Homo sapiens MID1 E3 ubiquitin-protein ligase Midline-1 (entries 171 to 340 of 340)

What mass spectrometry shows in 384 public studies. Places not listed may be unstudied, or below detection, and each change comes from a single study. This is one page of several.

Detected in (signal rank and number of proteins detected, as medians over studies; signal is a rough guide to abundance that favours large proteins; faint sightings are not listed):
• iPSC-derived retinal pigment epithelium  no. 4200 of 7600 (1 study)
• SNU-C5 cells  no. 4300 of 8000 (1 study)
• hepatic stellate cells  no. 3900 of 6400 (1 study)
• astrocytes (Homo sapiens with Human immunodeficiency virus 1 with Severe acute respiratory syndrome coronavirus 2)  no. 3700 of 5600 (1 study)
• H441 cells  no. 4300 of 7700 (2 studies, 3900 to 4700)
• QBI-293 cells  no. 4100 of 7000 (1 study)
• OECM-1 cells  no. 4000 of 6700 (1 study)
• hippocampal graft (Homo sapiens with Mus musculus)  no. 4300 of 7600 (1 study)
• HMC3 cells  no. 4500 of 8100 (2 studies, 4200 to 4700)
• cancer-associated fibroblasts  no. 4100 of 6700 (2 studies, 4000 to 4200)
• LNCaP AI cells  no. 4100 of 6700 (1 study)
• renal proximal tubular epithelial cells (Homo sapiens with BK polyomavirus)  no. 4300 of 7500 (1 study)
• astrocytes  no. 3700 of 5600 (1 study)
• CA1 region of hippocampus  no. 3700 of 5300 (1 study)
• OV231 cells  no. 4300 of 7200 (1 study)
• HEK293 Flp-In cells  no. 4600 of 8400 (1 study)
• pancreatic tumor  no. 4600 of 8200 (2 studies, 3400 to 5800)
• PANC-1 cells  no. 4300 of 7200 (4 studies, 2700 to 4500)
• LPS141 cells  no. 4600 of 8200 (1 study)
• kidney tubular epithelial cells  no. 4900 of 9200 (1 study)
• OE33 cells  no. 3800 of 5500 (1 study)
• D283 Med cells  no. 5000 of 9600 (1 study)
• T47D cells  no. 4300 of 6900 (1 study)
• pancreatic cancer cells  no. 4100 of 6300 (1 study)
• iPSC-derived astrocytes  no. 4300 of 6900 (3 studies, 2300 to 4800)
• fibroblasts (Homo sapiens with human cytomegalovirus)  no. 4200 of 6600 (1 study)
• induced hepatocytes  no. 4000 of 5900 (1 study)
• gastric cancer cell lines  no. 4600 of 7500 (1 study)
• Flp-In 293 cells  no. 4600 of 7700 (1 study)
• HFFF2 cells  no. 4300 of 6700 (1 study)
• endothelial colony forming cells  no. 4800 of 8300 (1 study)
• KM12C cells  no. 4400 of 6800 (1 study)
• RCC4 cells  no. 4200 of 6300 (1 study)
• lung endothelial cells  no. 4900 of 8500 (1 study)
• blood outgrowth endothelial cells  no. 4900 of 8300 (1 study)
• colorectal tumor  no. 5400 of 10000 (1 study)
• HAP1 cells  no. 5000 of 8600 (3 studies, 4000 to 5500)
• cardiac endothelial cells  no. 5000 of 8400 (1 study)
• choroid plexus organoids  no. 4300 of 6300 (1 study)
• trophectoderm-like cells  no. 5100 of 8600 (1 study)
• iPSC-derived neurons  no. 4800 of 7500 (2 studies, 4100 to 5500)
• EBC-1 cells  no. 4700 of 7100 (1 study)
• SH-SY5Y cells  no. 5300 of 8900 (2 studies, 4400 to 6100)
• K562 cells  no. 5000 of 7900 (2 studies, 4900 to 5100)
• pancreatic neuroendocrine neoplasm  no. 4700 of 7000 (1 study)
• GSC456 glioblastoma stem cells  no. 4800 of 7000 (1 study)
• kidney endothelial cells  no. 5300 of 8500 (1 study)
• BT-474 cells  no. 5200 of 8000 (2 studies, 3700 to 6700)
• Huh7 cells (Homo sapiens with Severe acute respiratory syndrome coronavirus 2)  no. 5100 of 7600 (1 study)
• brain endothelial cells  no. 5500 of 8500 (1 study)
• MCF7 and T47D cells  no. 5200 of 7400 (1 study)
• PC-3 cells  no. 5800 of 9000 (1 study)
• liver endothelial cells  no. 5700 of 8400 (1 study)
• SW1463 cells  no. 5800 of 8600 (1 study)
• aortic endothelial cells  no. 6000 of 8600 (1 study)

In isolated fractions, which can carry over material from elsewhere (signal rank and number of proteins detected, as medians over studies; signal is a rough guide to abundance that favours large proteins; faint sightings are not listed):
• foreskin fibroblasts, cytoplasm  no. 710 of 5900 (1 study)
• HEK293F cells, cytoplasm  no. 990 of 5700 (1 study)
• foreskin fibroblasts, nucleus  no. 1000 of 4500 (1 study)
• HEK293T cells, extracellular vesicles  no. 1100 of 4200 (1 study)
• A549 cells, early endosomes (Homo sapiens with Influenza A virus)  no. 1500 of 7400 (1 study)
• A549 cells, late endosomes (Homo sapiens with Influenza A virus)  no. 1700 of 7200 (1 study)
• fibroblasts, organelles  no. 2000 of 6700 (1 study)

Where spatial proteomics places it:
• nucleus (UniProt gives cytoplasm and cytoskeleton)  CFBE41o- cells
• ribosome  SGBS adipocytes
• ribosome and other large protein complexes  A549 cells
• ribosome and protein complexes  A549 cells

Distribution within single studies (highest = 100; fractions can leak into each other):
• pleura cancer cell lines 100, thyroid cancer cells 76, central nervous system cancer cell lines 55, kidney cancer cell lines 41, down to haematopoietic and lymphoid cancer cell lines 8
• BT-549 cells 100, HCC1954 cells 97, HCC1569 cells 76, SK-BR-3 cells 75, down to LCC2 cells 30
• BT-20 cells 100, MDA-MB-157 cells 98, CAL-51 cells 65, SUM149PT cells 42, down to MCF7 cells 24
• BT-549 cells 100, MDA-MB-231 cells 79, MDA-MB-468 cells 61, HCC1599 cells 49, down to SUM185PE cells 38
• embryoid bodies 100, embryonic stem cells 63, foreskin fibroblasts 52
• A3 cells 100, 697 cells 100, COG-LL-317 cells 94, HPB-ALL cells 88, down to MOLT-16 cells 14
• KYSE-270 cells 100, COR-L24 cells 25, TT cells 15, SU.86.86 cells 15
• HEK293T cells 100, CAL-33 cells 15, SK-N-AS cells 10, Jurkat cells 5
• HEK293T cells 100, HCT116 cells 91, RPE1 cells 80, U2OS cells 8
• PLC/PRF/5 cells 100, HLE cells 64, HLF cells 38, PH5CH hepatocytes 28, down to HepG2 cells 2
• SK-MEL-147 cells 100, NCI-H2030 cells 85, BLM cells 64, SK-MEL-2 cells 59, down to Jurkat cells 5
• PANC-1 cells 100, Panc 10.05 cells 96, SW1990 cells 91, HPAC cells 72, down to MIA PaCa-2 cells 1
• PLC/PRF/5 cells 100, HLE cells 64, HLF cells 38, PH5CM-LTb1 cells 33, down to HepG2 cells 2
• NCI-H1975 cells culture medium 100, NCI-H1437 cells culture medium 84, NCI-H23 cells culture medium 37
• BT-549 cells 100, MDA-MB-231 cells 57, MCF10A cells 2

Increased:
• primary normal human bronchial epithelial cells (NHBE) grown in culture | SARS-CoV-2 infection vs mock, both vehicle-treated | 1.7x (n=6)
• human BT-549 breast cancer cells vs human MCF-10A breast epithelial cells | BT-549 triple-negative breast cancer cells vs non-tumorigenic MCF-10A cells | 55x (n=9)
• human Calu-3 cells | SARS-CoV-2 infection (24 h) vs mock | 1.4x (n=3)
• embryoid bodies differentiated from human HS980 embryonic stem cells vs human HS980 embryonic stem cells | embryoid body differentiation vs undifferentiated stem cells | 1.6x (n=3)
• human H9 embryonic stem cells grown on Matrigel after passage on mouse feeder fibroblasts | DAP5 shRNA knockdown vs non-targeting shRNA | 2.5x (n=4)
• human GSC456 glioblastoma stem cells | YRDC knockdown vs control knockdown, both in high threonine medium | 1.7x (n=4)
• human HCT116 colorectal cancer cells | BRG1 knockout after 8 months vs early time point | 1.5x (n=2)
• human HCT116 colorectal cancer cells | CSC-enriched spheroids in serum-free 3D culture vs adherent parental cells in serum-containing medium | 2.9x (n=3)
• human HEK cells with inducible His-tagged SPG7 | doxycycline-induced SPG7 E409Q vs uninduced (DMSO) | 1.6x (n=5)
• human HEK293T cells | OX40L overexpression vs wild type | 1.5x (n=4)
• proliferative early-passage human IMR90 lung fibroblasts | DMAG-17 (3 days) vs untreated | 1.6x (n=3)
• day-12 induced neurons derived from human H9 embryonic stem cells | ATG12 knockout vs wild type | 1.4x (n=3)
• human iPSC-derived cells carrying doxycycline-inducible NGN2, cultured feeder-free | day 7 of neuronal induction vs undifferentiated iPSCs | 1.5x (n=3)
• human induced pluripotent stem cells 201B7 vs human dermal fibroblasts HDF1388 in culture | iPSC 201B7 vs parental dermal fibroblasts | 2x (n=3)
• human induced pluripotent stem cells differentiated into keratinocytes in culture | day 17 of differentiation vs day 0 | 1.8x (n=5)
• human jejunal enteroids derived from adult stem cells | apical-out suspension culture vs Matrigel culture, both in differentiation medium for 6 days | 4.4x (n=4)
• early-stage non-small cell lung cancer tumours | large cell neuroendocrine carcinoma vs adenocarcinoma | 1.3x (n=10)
• human MDA-MB-231 breast cancer cells vs human MCF-10A breast epithelial cells | MDA-MB-231 triple-negative breast cancer cells vs non-tumorigenic MCF-10A cells | 32x (n=9)
• orthotopic tumours from human VCaP prostate cancer cells grown in the prostate of male nude mice | castration-resistant VCaP-CR vs hormone-naive VCaP tumours | 2.8x (n=3)
• human ReNcell neural stem cells differentiated into neurons | day 3 vs day 0 of neuronal induction, 2D culture | 2.6x (n=2)
• human ReNcell neural stem cells differentiated into neurons | day 8 vs day 0 of neuronal induction, 2D culture | 2.9x (n=2)
• human ReNcell neural stem cells differentiated into neurons | day 18 vs day 0 of neuronal induction, 2D culture | 2.3x (n=2)
• human ReNcell neural stem cells differentiated into neurons | day 3 vs day 0 of neuronal induction, 3D culture | 1.9x (n=2); this study has 2 more such comparisons
• human SH-SY5Y neuroblastoma cells | differentiation for 10 days vs undifferentiated, wild type | 1.8x (n=3)

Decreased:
• human 22Rv1 prostate cancer cells vs human RWPE-1 benign prostate epithelial cells | 22Rv1 prostate cancer cells vs benign RWPE-1 cells, both in MEM | quantified only in RWPE-1 MEM (n=3)
• human A549 lung adenocarcinoma cells | dexamethasone (1 µM, 48 h) vs untreated | 1.7x (n=4)
• adrenal gland tissue from children | adrenocortical tumour vs normal adrenal tissue | 1.6x (n=32)
• human pluripotent stem cell-derived cardiac organoids (DM-matured) with corrected DSP gene | INCB054329 vs vehicle in DSP-corrected organoids | 2.4x (n=4)
• 10-week cortical organoids differentiated from human induced pluripotent stem cells vs human induced pluripotent stem cells (UCLiOO017-A-1 line) | cortical organoids (BrainPhys medium) vs undifferentiated iPSCs | 1.8x (n=3)
• human HFF-1 foreskin fibroblasts | HCMV infection (48 h) vs mock, in wild-type cells | 1.7x (n=4)
• human HFF-1 foreskin fibroblasts | HCMV infection (72 h) vs mock, in wild-type cells | 2x (n=4)
• human HMC3 microglial cells | narciclasine (24 h) vs DMSO | 1.5x (n=3)
• human HT-1080 cells | PSTK knockout vs wild type | 2.4x (n=5)
• human HT-1080 cells | PSTK knockout vs wild type, both treated with BSO | 1.7x (n=5)
• human HT29 colorectal cancer cells | PHD2 and GSTP1 double knockout vs control | 1.5x (n=3)
• induced hepatocytes differentiated from human iPSCs in culture vs human induced pluripotent stem cells | induced hepatocytes vs iPSCs, both control | 1.5x (n=5)
• human hiPSC-derived Ngn2-induced neurons vs human hiPSCs | Ngn2-induced neurons (18 days) vs hiPSCs | 1.7x (n=2)
• human KOLF2.1J iPSCs differentiated into neurons in culture | day 3 of neuronal differentiation vs undifferentiated iPSCs | 2.9x (n=5)
• human KOLF2.1J iPSCs differentiated into neurons in culture | day 14 of neuronal differentiation vs undifferentiated iPSCs | 1.6x (n=5)
• human KOLF2.1J iPSCs differentiated into neurons in culture | day 21 of neuronal differentiation vs undifferentiated iPSCs | 2.4x (n=5)
• human KOLF2.1J iPSCs differentiated into neurons in culture | day 28 of neuronal differentiation vs undifferentiated iPSCs | 3x (n=5)
• human NGN3-inducible iPSC-derived neurons (NGN3m line) differentiated in culture | day 5 vs day 0 of doxycycline-induced NGN3 differentiation | quantified only in Day 0 (n=3)
• human Ff-I01 iPSCs differentiated into hepatocyte-like cells in 2D culture | day 4 of differentiation vs day 0 iPSCs | 2.4x (n=2)
• human Ff-I01 iPSCs differentiated into hepatocyte-like cells in 2D culture | day 7 of differentiation vs day 0 iPSCs | 1.9x (n=3)
• human Ff-I01 iPSCs differentiated into hepatocyte-like cells in 2D culture | day 13 of differentiation vs day 0 iPSCs | 1.8x (n=3)
• human Ff-I01 iPSCs differentiated into hepatocyte-like cells in 2D culture | day 17 of differentiation vs day 0 iPSCs | 2.6x (n=2)
• human JMSU1 bladder cancer cells | erdafitinib-resistant vs parental | 2.9x (n=3)
• human K029A melanoma cells | chronic BRAF-inhibitor resistant vs parental, both DMSO-treated | 1.3x (n=3)
• human LNCaP prostate cancer cells vs human RWPE-1 benign prostate epithelial cells | LNCaP prostate cancer cells vs benign RWPE-1 cells, both in MEM | quantified only in RWPE-1 MEM (n=3)
• human PaTu-8902 pancreatic cancer cells | 5 uM brequinar (24 h) vs DMSO | 1.4x (n=3)
• human VCaP prostate cancer cells after 2 days in hormone-deprived medium | 1 nM R1881 for 28 h vs DMSO | 1.6x (n=3)

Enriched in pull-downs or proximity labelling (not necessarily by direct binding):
• streptavidin pull-downs from human cultured cells expressing BirA*-Flag fusions | PHB2-BirA*-Flag pull-down vs BirA*-Flag alone | 4.2x (n=3)
• streptavidin pull-downs from human Flp-In T-REx HEK293 cells expressing BirA* fusion proteins, treated with tetracycline and biotin | EPHB6-BirA*-FLAG pull-down vs YFP-BirA*-FLAG control | quantified only in EPHB6 bait (n=3)
• streptavidin pull-downs of APEX2-labelled proteins from human HEK293 cells expressing APEX2-fused constructs | wild-type TTP-APEX2 pull-down vs GFP-APEX2 pull-down | 7.4x (n=3)
• human 293T cells | organic solvent extraction of cross-linked nucleic acid-protein complexes vs total cell lysate | 3.9x (n=3)
• human 293T cells expressing APEX2 alone or APEX2-tagged ER exit site components | APEX2-SEC16A vs APEX2 alone, in TECPR2 mutant cells | 2.6x (n=4)
• human 293T cells expressing APEX2 alone or APEX2-tagged ER exit site components | APEX2-SEC24A vs APEX2 alone, in TECPR2 mutant cells | 2.1x (n=4)
• human 293T cells expressing APEX2 alone or APEX2-tagged ER exit site components | APEX2-SEC31A vs APEX2 alone, in TECPR2 mutant cells | 2.4x (n=4)
• streptavidin pull-downs of APEX2-labelled proteins from doxycycline-induced human HEK293T cells expressing APEX2 fusion constructs | wild-type TTP-APEX2 pull-down vs GFP-APEX2 control | 24x (n=3)
• streptavidin pull-downs of APEX2-labelled proteins from doxycycline-induced human HEK293T cells expressing APEX2 fusion constructs | TTP zinc-finger mutant-APEX2 pull-down vs GFP-APEX2 control | 16x (n=3)
• BioID2 streptavidin pull-downs from human HEK293T cells | BioID2-LRRK2 pull-down vs BioID2 tag alone | 7.6x (n=9)
• anti-Flag pull-downs from human HEK293T cells | Flag-p62 pull-down vs empty vector pull-down | quantified only in Flag-p62 (n=3)
• anti-His pull-downs from human HEK293T Flp-In T-REx cells after DSP cross-linking and digitonin lysis | AFG3L2-His pull-down vs cells without His-tagged bait | 2.8x (n=4)
• streptavidin pull-downs from human HEK293 T-REx cells expressing BirA*-FLAG fusions, induced with tetracycline and treated with biotin | EPHA2-BirA*-FLAG BioID vs YFP-BirA*-FLAG control | quantified only in EPHA2 BioID (n=3)

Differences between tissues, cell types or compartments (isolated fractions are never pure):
• Homo sapiens | blood outgrowth endothelial cells vs umbilical vein endothelial cells, both untreated | 2.1x higher (n=3)
• Homo sapiens HEK293F cells | nuclear fraction vs cytoplasmic fraction | 1.6x lower (n=4)
• Homo sapiens | HepG2 cells vs PH5CH hepatocytes | 19x lower (n=3)
• Homo sapiens | HLE cells vs PH5CH hepatocytes | 2.1x higher (n=3)
• Homo sapiens | HT-29 cells vs iPSCs | 3.1x lower (n=3)
• Homo sapiens | hiPS cells vs HEK293 cells, both carrying inducible KRAB-dCas9 | 7.7x higher (n=3)
• Homo sapiens | RKO cells vs iPSCs | 6.8x lower (n=3)

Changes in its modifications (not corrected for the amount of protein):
• S92 phosphorylation (O15344): human A549-ACE2 cells | SARS-CoV-2 infection (24 h) vs mock | 1.8x lower (n=3)
• S92 phosphorylation (O15344): human cardiac myocytes (HCM) in culture | 10% serum (10 min) vs untreated | 2.9x lower (n=4)
• S92 phosphorylation (O15344): human DLD-1 cells | 10% serum (10 min) vs untreated | 2.2x lower (n=4)
• S92 phosphorylation (O15344): human HaCaT cells | 10% serum (10 min) vs untreated | 3.3x lower (n=4)
• S92 phosphorylation (O15344): human HEK293 cells | 14H SGK inhibitor vs DMSO, both with IGF1 | 1.9x lower (n=3)
• S92 phosphorylation (O15344): human OVCAR5 ovarian cancer cells | cisplatin for 24 h vs untreated, V5 control cells | 2.1x higher (n=4)
• S92 phosphorylation (O15344): human OVCAR5 ovarian cancer cells | cisplatin for 24 h vs untreated, V5-CT45 cells | 4.6x higher (n=4)
• S92 phosphorylation (O15344): human retinal pigment epithelial cells | okadaic acid vs untreated | 1.4x higher (n=3)
• S92 phosphorylation (O15344): human pluripotent stem cells differentiating into cerebral organoids | 8 days vs 0 min of differentiation | 2.1x higher (n=4)
• S96 phosphorylation (O15344): human A549-ACE2 cells | SARS-CoV-2 infection (24 h) vs mock | 1.5x lower (n=3)
• S96 phosphorylation (O15344): human NCI-H358 lung cancer cells | MRTX1257 (72 h) vs DMSO | 1.9x higher (n=4)
• S96 phosphorylation (O15344): human HEK293 cells | 14H SGK inhibitor vs DMSO, both with IGF1 | 1.9x lower (n=3)
• S96 phosphorylation (O15344): human hepatocellular carcinoma cells, phosphopeptide-enriched | glucagon vs vehicle | 1.8x lower (n=4)
• S96 phosphorylation (O15344): human OVCAR5 ovarian cancer cells | cisplatin for 24 h vs untreated, V5-CT45 cells | 3.5x higher (n=4)
• S96 phosphorylation (O15344): human PANC-1 pancreatic carcinoma cells | vvDD-IL2 vaccinia virus infection vs mock | 1.4x lower (n=4)
• S96 phosphorylation (O15344): human pluripotent stem cells differentiating into cerebral organoids | 8 days vs 0 min of differentiation | 1.4x higher (n=4)
• S98 phosphorylation (C9JZJ7): human RPE-1 retinal pigment epithelial cells | kinase-dead DYRK1A(K188R)-SFB vs wild-type DYRK1A-SFB overexpression | 1.3x lower (n=4)
• T100 phosphorylation (O15344): human HEK293 cells | 14H SGK inhibitor vs DMSO, both with IGF1 | 2x lower (n=3)